# At2g14835 (Expressed protein) in Arabidopsis thaliana

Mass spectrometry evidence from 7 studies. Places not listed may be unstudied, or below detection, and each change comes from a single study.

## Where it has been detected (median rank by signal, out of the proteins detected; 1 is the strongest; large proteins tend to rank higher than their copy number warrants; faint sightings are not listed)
• seed: rank 2100 of 7800 (1 study)
• mature pollen: rank 1700 of 3700 (1 study)
• dry seed: rank 1800 of 2800 (1 study)
• whole plant: rank 4600 of 10000 (1 study)

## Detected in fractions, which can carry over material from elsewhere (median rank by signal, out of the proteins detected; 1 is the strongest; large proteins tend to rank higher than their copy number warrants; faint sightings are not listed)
• seed, monosomes: rank 810 of 6300 (1 study)
• seed, polysomes: rank 1300 of 5300 (1 study)

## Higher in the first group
• pNHP1 line vs wild type [leaves of 28-day-old Arabidopsis thaliana plants]: quantified only in pNHP1 (n=3)
• pNHP2 line vs wild type [leaves of 28-day-old Arabidopsis thaliana plants]: quantified only in pNHP2 (n=3)
• carbon starvation vs control with carbon, in atg5 knockout [Arabidopsis thaliana plants]: quantified only in atg5 carbon starvation (n=4)
• nitrogen starvation vs control with nitrogen, in atg5 knockout [Arabidopsis thaliana plants]: 7.1× (n=4)
• nitrogen starvation vs control with nitrogen, in atg7 knockout [Arabidopsis thaliana plants]: 8.5× (n=4)
• carbon starvation vs control with carbon, in atg8 nine-gene mutant [Arabidopsis thaliana plants]: 3.8× (n=4)

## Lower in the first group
• imbibed (48 h) vs after-ripened seeds, monosomal fraction [seeds of Arabidopsis thaliana accession Col-0]: 7.2× (n=3)
• imbibed (48 h) vs after-ripened seeds, monosomal fraction [seeds of Arabidopsis thaliana accession Cvi-0]: 2.9× (n=3)